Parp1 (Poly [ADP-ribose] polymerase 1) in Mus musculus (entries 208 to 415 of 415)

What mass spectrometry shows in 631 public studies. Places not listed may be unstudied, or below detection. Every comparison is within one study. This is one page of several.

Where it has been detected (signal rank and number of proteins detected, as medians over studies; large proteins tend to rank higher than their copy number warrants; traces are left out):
calvaria — no. 1700 of 4600 (1 study)
astrocytes — no. 2100 of 6800 (2 studies, 860 to 3300)
kidney medullary cells — no. 1600 of 4200 (1 study)
dorsal root ganglion — no. 2200 of 7900 (3 studies, 2100 to 2700)
hepatocytes — no. 2100 of 6600 (3 studies, 1200 to 2300)
bone marrow-derived dendritic cells — no. 1400 of 3200 (1 study)
intestine — no. 2000 of 6000 (4 studies, 570 to 3000)
alveolar macrophages — no. 1600 of 4000 (1 study)
glomerulus — no. 1700 of 4200 (5 studies, 1200 to 4100)
pancreatic cancer cells — no. 2200 of 7100 (1 study)
hippocampal neurons — no. 2300 of 7300 (2 studies, 1700 to 2800)
dentate gyrus — no. 1600 of 3800 (2 studies, 1500 to 1800)
prefrontal cortex — no. 2000 of 5600 (4 studies, 1100 to 2900)
colon (Mus musculus with Citrobacter rodentium) — no. 1800 of 4700 (1 study)
RIL-175 cells — no. 1200 of 1900 (1 study)
heart — no. 1900 of 4600 (21 studies, middle half 1200 to 2300)
lung neutrophils — no. 1700 of 3800 (1 study)
gastrocnemius muscle — no. 1800 of 4300 (2 studies, 1600 to 2000)
colon crypt stem cells — no. 1100 of 1600 (1 study)
brain endothelial cells — no. 2000 of 4900 (4 studies, 840 to 2500)
heart left ventricle — no. 1800 of 4200 (3 studies, 930 to 2900)
cortical thymic epithelial cells — no. 1600 of 2900 (1 study)
visceral adipose tissue — no. 2700 of 8700 (1 study)
soleus muscle — no. 2000 of 4900 (4 studies, 1400 to 2700)
mast cells — no. 2400 of 6600 (1 study)
cecum — no. 1900 of 4200 (1 study)
left atrium — no. 2200 of 5300 (2 studies, 2100 to 2300)
liver — no. 2200 of 5300 (65 studies, middle half 1600 to 2600)
granulosa cells — no. 1700 of 3200 (1 study)
cerebral cortex — no. 2400 of 6300 (9 studies, middle half 1500 to 3000)
small intestine epithelium — no. 2000 of 4200 (2 studies, 1800 to 2200)
striatum — no. 2700 of 7800 (3 studies, 1300 to 4300)
C2C12 myotubes — no. 2300 of 5400 (2 studies, 2100 to 2500)
right atrium — no. 2400 of 5500 (2 studies)
nucleus pulposus — no. 2100 of 4300 (1 study)
quadriceps muscle — no. 2100 of 4200 (2 studies)
epididymal white adipose tissue — no. 2400 of 5500 (4 studies, 1400 to 4400)
cerebellum — no. 2500 of 6000 (7 studies, 1200 to 3300)
gonadal white adipocytes — no. 2800 of 7600 (1 study)
hippocampus — no. 2500 of 5500 (18 studies, middle half 1900 to 2700)
dentate gyrus granule cell layer — no. 2100 of 3700 (1 study)
muscle-tendon junction — no. 2000 of 3400 (1 study)
left ventricle — no. 2400 of 4900 (3 studies, 2300 to 2400)
bone marrow neutrophils — no. 2100 of 3700 (2 studies, 2000 to 2200)
brain — no. 2600 of 6000 (26 studies, middle half 2100 to 2900)
brown adipose tissue — no. 2300 of 4700 (8 studies, middle half 2000 to 2700)
GT1-7 cells — no. 2100 of 3700 (1 study)
right ventricle — no. 2500 of 4900 (3 studies, 2000 to 3300)
calvarial osteoblasts — no. 2500 of 4800 (1 study)
sciatic nerve — no. 2900 of 6700 (4 studies, 2100 to 3500)
subcutaneous adipose tissue — no. 3300 of 8700 (1 study)
tendon — no. 2200 of 3600 (1 study)
MII oocytes — no. 2600 of 5200 (3 studies, 1500 to 3000)
aorta — no. 2400 of 4400 (3 studies, 1400 to 2900)
lymph node fibroblastic reticular cells — no. 1900 of 2800 (1 study)
tibialis anterior muscle — no. 2000 of 3000 (1 study)
skeletal muscle — no. 2200 of 3700 (7 studies, 510 to 3600)
subcutaneous white adipose tissue — no. 2900 of 6100 (3 studies, 1800 to 3000)
colon — no. 2400 of 3900 (9 studies, middle half 1400 to 2700)
Hoxb8-derived neutrophils — no. 2400 of 3900 (1 study)
kidney tubules — no. 2900 of 6100 (2 studies, 2900 to 3000)
midbrain — no. 2700 of 5100 (1 study)
hippocampal CA pyramidal cell layer — no. 2400 of 3800 (1 study)
pericytes — no. 2800 of 5000 (1 study)
cortico-hippocampal neurons — no. 2600 of 4000 (1 study)
late 2-cell embryo — no. 3100 of 5200 (2 studies, 3000 to 3200)
late 1-cell embryo — no. 3100 of 5200 (2 studies, 3000 to 3200)
spinal cord — no. 3300 of 5300 (2 studies, 2000 to 4600)
brainstem — no. 3300 of 5000 (2 studies, 2000 to 4600)
mammary xenograft tumor (Homo sapiens with Mus musculus) — no. 4300 of 8100 (1 study)
hypothalamus — no. 4100 of 6000 (1 study)

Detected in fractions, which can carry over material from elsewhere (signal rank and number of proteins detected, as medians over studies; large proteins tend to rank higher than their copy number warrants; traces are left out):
embryonic stem cells, nuclear extract — no. 17 of 3200 (2 studies, 8 to 26)
embryonic stem cells, mitotic chromosomes — no. 27 of 3100 (1 study)
early differentiated embryonic stem cells, chromatin — no. 36 of 4200 (1 study)
epiblast stem cells, chromatin — no. 39 of 4000 (1 study)
pluripotent stem cells, chromatin — no. 74 of 5600 (1 study)
embryonic stem cells, nucleus — no. 65 of 4200 (3 studies, 37 to 88)
embryonic stem cells, chromatin — no. 60 of 3400 (6 studies, 18 to 600)
embryonic fibroblasts, chromatin gradient fraction 4 — no. 55 of 1900 (1 study)
embryonic fibroblasts, chromatin gradient fraction 2 — no. 65 of 1900 (1 study)
embryonic fibroblasts, chromatin gradient fraction 3 — no. 57 of 990 (1 study)
leptotene/zygotene spermatocytes, chromatin — no. 86 of 1700 (1 study)
stem cells, chromatin — no. 160 of 4600 (1 study)
pachytene/diplotene/diakinesis spermatocytes, chromatin — no. 130 of 2000 (1 study)
pancreas, soluble fraction — no. 190 of 4000 (1 study)
liver, pericentric heterochromatin — no. 150 of 2100 (1 study)
embryonic stem cells, ribosome-associated proteins — no. 91 of 730 (1 study)
embryonic stem cells, ribosome pellet — no. 110 of 730 (1 study)
E0771 LM2 cells, plasma membrane — no. 300 of 3300 (1 study)
induced regulatory T cells, cell surface — no. 260 of 2400 (1 study)
embryonic stem cells, cytosol — no. 310 of 3300 (1 study)
RAW264.7 cells, phagosomes — no. 350 of 2800 (1 study)
brain, pericentric heterochromatin — no. 370 of 2800 (1 study)
forebrain excitatory neurons, nucleus — no. 330 of 2100 (1 study)
C2C12 cells, cytoplasm — no. 600 of 6900 (1 study)
SCLC cells, extracellular vesicles — no. 350 of 2300 (1 study)
MH-S cells, extracellular vesicles — no. 480 of 4300 (1 study)
macrophages, ribosomes — no. 300 of 1400 (1 study)
brown adipocytes, mitochondria — no. 450 of 3200 (1 study)
C2C12 cells, nucleus — no. 700 of 5800 (1 study)
J774 macrophages, light membranes — no. 530 of 3100 (1 study)
liver, post-nuclear supernatant — no. 620 of 3800 (1 study)
B16-F10 cells, protein aggregates — no. 400 of 1400 (1 study)
retina outer nuclear layer, outer nuclear layer — no. 620 of 3200 (1 study)
iKras PDAC cells, RNA-bound proteins (OOPS interface) — no. 520 of 2200 (1 study)
bone marrow, membranes — no. 1100 of 8500 (1 study)
bone marrow, cytoplasm — no. 990 of 7300 (1 study)
cortical cultures, culture medium — no. 590 of 2500 (1 study)
bone marrow-derived dendritic cells, phagosomes — no. 650 of 2300 (1 study)
brown adipose tissue, mitochondria — no. 900 of 4300 (1 study)
pancreatic cancer cells, culture medium — no. 800 of 2800 (1 study)
GT1-7 cells, light organelle pellet — no. 940 of 3500 (1 study)
heart left ventricle, soluble fraction — no. 1000 of 3800 (1 study)
small intestinal epithelial cells, cytosol — no. 1200 of 4900 (1 study)
heart, membranes — no. 1300 of 4900 (1 study)
brain microvessels, microvascular fragments — no. 1900 of 9100 (1 study)
small intestinal epithelial cells, membranes — no. 1700 of 6400 (1 study)
gonadal white adipocytes, culture medium — no. 1800 of 6900 (1 study)
mesothelial cells, membranes — no. 1800 of 6000 (1 study)

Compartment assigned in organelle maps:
nucleus — liver, RAW264.7 cells

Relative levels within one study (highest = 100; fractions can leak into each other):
blastocyst 100, morula 30
blastocyst 100, morula 50, 8-cell embryo 32, MII oocytes 18, down to late 2-cell embryo 14
microglia 100, BV-2 cells 39, cultured microglia 27
bone marrow 100, spleen 98, small intestine 91, large intestine 81, down to heart 34
paw skin 100, dorsal root ganglion 60, sciatic nerve 28, dorsal spinal cord 21
fractions of neural stem cells: nucleus 100, whole 28, cytosol 27
fractions of 4T1 cells: large extracellular vesicles 100, small extracellular vesicles 98, 2800 g pellet 82, blebbisomes 35, down to motile vesicles 16

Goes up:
mouse oocytes and preimplantation embryos | 8-cell embryo vs 4-cell embryo | 2.1× (n=3)
primary B cells from mouse lymph nodes, activated in culture | rapamycin vs no rapamycin, both with anti-IgM + anti-CD40 + IL-4 | 1.6× (n=3)
primary B cells from mouse lymph nodes | MYCi361 vs untreated, both activated | 1.5× (n=3)
blastocysts from C57BL/6J female x PWK/PhJ male mice, cultured in vitro from 8-cell embryos vs full-grown oocytes of C57BL/6J female mice | blastocyst vs full-grown oocyte | 6.8× (n=2)
single pre-implantation mouse embryos | FOXO inhibitor vs none, both under mTOR inhibitor for 5 days | 1.7× (n=4)
flow-sorted bone marrow neutrophils of adult mice | Candida albicans infection (5 days) vs PBS injection | 3.7× (n=3)
EpCAM+ colonic epithelial cells sorted from distal colon of C57BL/6 mice | wild-type C. rodentium-attached cells (6 dpi) vs uninfected | 1.5× (n=3)
EpCAM+ colonic epithelial cells sorted from distal colon of C57BL/6 mice | CRM12 C. rodentium-attached cells (6 dpi) vs uninfected | 1.6× (n=3)
mouse embryonic fibroblasts and early iPSC colonies during reprogramming with Yamanaka factors | day 3 vs day 0 of reprogramming, wild-type | 2.1× (n=3)
mouse embryonic fibroblasts and early iPSC colonies during reprogramming with Yamanaka factors | day 3 vs day 0 of reprogramming, CYLD-deficient | 1.8× (n=3)
immortalized bone-marrow-derived macrophages from mice | extracellular Kdo2-lipid A (1 ng/mL, 24 h) vs untreated | 1.5× (n=3)
kidney of adult mice | unilateral ureteral obstruction vs sham operation | 10× (n=5)
extracted fraction of kidneys from mice | Pkd1nl/nl vs wild type | 5× (n=4)
liver of male C57BL/6 mice | CCl4 vs olive oil control | 1.3× (n=3)
oocyte-like cells (mini-oocytes) induced in culture from mouse embryonic stem cells vs fully grown oocytes collected from ovaries of mice | 4F mini-oocytes (day 21) vs in vivo fully grown oocytes | 3.8× (n=3)
oocyte-like cells (mini-oocytes) induced in culture from mouse embryonic stem cells vs fully grown oocytes collected from ovaries of mice | 8F mini-oocytes (day 21) vs in vivo fully grown oocytes | 3× (n=3)
purified monocytic myeloid-derived suppressor cells differentiated ex vivo from bone marrow of C57BL/6 mice vs ex vivo differentiated bone marrow-derived myeloid cells of C57BL/6 mice cultured in B16F0-MCSF conditioned medium | monocytic MDSC vs TAM | 2.9× (n=3)
mouse oocytes and pre-implantation embryos, zona pellucida removed | morula vs 8-cell embryo | quantified only in Morula (n=2)
mouse oocytes and preimplantation embryos | morula vs 8-cell embryo | 1.5× (n=3)
retinas of adult C57BL/6J mice | Rho P23H/WT retinitis pigmentosa model vs wild type | 2× (n=8)

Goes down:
primary B cells from mouse lymph nodes, activated in culture | LPS + IL-4 stimulation vs naive | 2.9× (n=3)
primary B cells from mouse lymph nodes | activated vs naive | 2.5× (n=3)
CD19+ B cells sorted from lymph nodes of adult C57BL/6 mice | LPS and IL-4 (24 h) vs naive | 2.2× (n=3)
B cells purified from lymph nodes of adult C57BL/6 mice | anti-CD40 + IL-4 (40 h) vs naive | 3.3× (n=3)
B cells purified from lymph nodes of adult C57BL/6 mice | anti-IgM (40 h) vs naive | 3.3× (n=3)
B cells purified from lymph nodes of adult C57BL/6 mice | anti-IgM + anti-CD40 (40 h) vs naive | 3.9× (n=3)
B cells purified from lymph nodes of adult C57BL/6 mice | anti-IgM + anti-CD40 + IL-4 (40 h) vs naive | 4.7× (n=3)
B cells purified from lymph nodes of adult C57BL/6 mice | anti-IgM + IL-4 (40 h) vs naive | 4.8× (n=3)
subcellular fractions of mouse Ba/F3 cells expressing FLT3-ITD in the juxtamembrane domain | midostaurin (100 nM, 24 h) vs untreated | 1.7× (n=3)
cytoplasmic fraction of bone marrow cells from INR leukemic mice co-cultured with bone marrow endothelial cells | Compound 27 Elovl1 inhibitor (5 days) vs vehicle | 1.7× (n=3)
membrane fraction of bone marrow cells from INR leukemic mice co-cultured with bone marrow endothelial cells | Compound 27 Elovl1 inhibitor (7 days) vs vehicle | 1.6× (n=3)
bone marrow-derived macrophages from mice | LPS (24 h) vs untreated, wild type | 1.9× (n=3)
brain of C57BL/6J mice | 4 weeks vs 1 week of age | 2.7× (n=9)
cultured Kras-driven mouse cancer cells (PMXS vector control line) | interferon gamma vs untreated | 1.5× (n=3)
colon of adult C57BL/6 mice | DSS-induced colitis vs healthy control | 1.7× (n=2)
mouse embryonic stem cell-derived gastruloids | 96 h vs 0 h | 1.6× (n=3)
mouse embryonic stem cell-derived gastruloids | 120 h vs 0 h | 1.6× (n=3)
neutrophils differentiated from mouse Hoxb8 cells for 4 days vs mouse Hoxb8 cell-derived progenitors, before differentiation | day 4 neutrophils vs day 0 progenitors, control cells | 4.8× (n=3)
mini-gut organoids grown from mouse Lgr5+ intestinal stem cells in Matrigel | differentiated enterocyte-like state (Wnt inhibition with IWP-2) vs crypt-like state (Wnt stimulation with CHIR99021) | 1.8× (n=3)
mini-gut organoids grown in Matrigel from mouse Lgr5+ intestinal stem cells | differentiated (Wnt inhibition, IWP-2) vs crypt-like (Wnt stimulation, CHIR99021) | 1.8× (n=3)
kidney of C57BL/6J mice | 4 weeks vs 1 week of age | 2.1× (n=10)
whole lenses of postnatal day 1 C57BL/6J mice vs whole lenses of embryonic day 15.5 C57BL/6J mice | postnatal day 1 vs embryonic day 15.5, wild type | 1.3× (n=3)
cytoplasmic fraction of livers from 3-month-old C57BL/6 mice | hepatocyte-specific Atg7 knockout vs control | 1.9×
cytoplasmic fraction of livers from 3-month-old C57BL/6 mice | hepatocyte Atg7 knockout with p62 S351A vs control | 2.2×
neocortex lysate of CD-1 mice | P0 vs E17 | 1.7× (n=3)
mouse NIH-3T3 fibroblasts | valinomycin with oleic acid vs valinomycin alone | quantified only in Valinomycin (n=3)
oocytes isolated from mouse ovaries | postnatal day 5 vs day 2 | 1.7× (n=6)
oocytes isolated from mouse ovaries | postnatal day 15 vs day 10 | 1.7× (n=6)
islets of Langerhans from young adult mice | beta-cell Atg7 knockout vs littermate control | 1.4× (n=3)
phagosomes isolated from RAW264.7 mouse macrophages | IFN-γ activation vs resting | 2× (n=3)
sciatic nerve of C57BL/6J mice | 14-week-old vs 4-week-old females | 1.5× (n=3)
subcutaneous white adipose tissue of adult male C57BL/6 mice | high-fat diet in low responders vs control diet | 2.3× (n=5)

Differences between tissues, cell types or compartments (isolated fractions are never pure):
extracellular vesicles from mouse 4T1 breast cancer cells | MoVes vs small EVs | 5.4× lower (n=3)
extracellular vesicles from mouse 4T1 breast cancer cells | MoVes vs large EVs | 7.2× lower (n=3)
Mus musculus | brain capillary fraction vs whole brain lysate | 3.6× higher (n=4)
Mus musculus | isolated brain endothelial cells vs full brain tissue | 3.5× higher (n=4)
Mus musculus | cerebellum vs frontal cortex | 1.5× higher (n=8)
Mus musculus | dorsal spinal cord vs dorsal root ganglia | 2.7× lower (n=6)
fractions of E14 mouse embryonic stem cells | nuclear extract vs cytosolic fraction | 5.2× higher (n=2)
Mus musculus | villi vs crypts, both pair-fed | 2.2× lower (n=7)
Mus musculus nuclear extract | kidney vs liver, ZT4 | 2.2× lower (n=3)
Mus musculus nuclear extract | kidney vs liver, ZT7 | 1.8× lower (n=3)
Mus musculus | liver vs brain | 1.5× higher (n=2)
Mus musculus liver | pericentric heterochromatin vs whole nuclei, liver | 21× higher (n=3)
Mus musculus nuclear extract | lung vs liver, ZT7 | 1.7× lower (n=3)
Mus musculus | mesangial cells vs endothelial cells | 1.6× lower (n=5)
mouse neural stem cells | nucleus vs whole cell input | 3.6× higher (n=4)
mouse neural stem cells | nucleus vs cytosol | 3.6× higher (n=4)
Mus musculus | sorted mast cells vs total peritoneal exudate cells | 2.3× lower (n=6)
Mus musculus | podocytes vs endothelial cells | 1.6× lower (n=5)
Mus musculus | outer nuclear layer vs photoreceptor segments, in control mice | 7.1× higher (n=6)
Mus musculus | epithelial cell-enriched fraction vs whole jejunum tissue | 1.7× lower (n=9)
Mus musculus T-cell blasts | TIS vs parental cell lysate | 160× lower (n=3)
Mus musculus T-cell blasts | exosomes vs parental cell lysate | 25× lower (n=3)
Mus musculus T-cell blasts | TIS vs parental cell lysate | 52× lower (n=3)
Mus musculus T-cell blasts | exosomes vs parental cell lysate | 2.5× lower (n=3)

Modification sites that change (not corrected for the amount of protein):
S781 phosphorylation (P11103): mouse Ba/F3 pro-B cells expressing JAK2 | JAK2 V617F vs wild-type JAK2, both untreated | quantified only in V617F untreated (n=4)
S781 phosphorylation (P11103): quiescent primary lung fibroblasts from mice, grown to confluence in culture | 450 mOsm/l medium vs 350 mOsm/l control, both at 37 °C | 1.5× lower (n=2)
S781 phosphorylation (P11103): quiescent primary lung fibroblasts from mice, grown to confluence in culture | 32 °C vs 37 °C, both in 350 mOsm/l medium | 1.8× lower (n=2)
S784 phosphorylation (P11103): hippocampus of adult male C57BL/6N mice | pilocarpine-induced status epilepticus vs mock treatment, both 24 h after, diazepam given to both | 1.5× higher (n=4)
S873 phosphorylation (P11103): mouse embryonic stem cells grown in SILAC medium | cisplatin (5 µM, 4 h) vs untreated | 6.5× higher (n=6)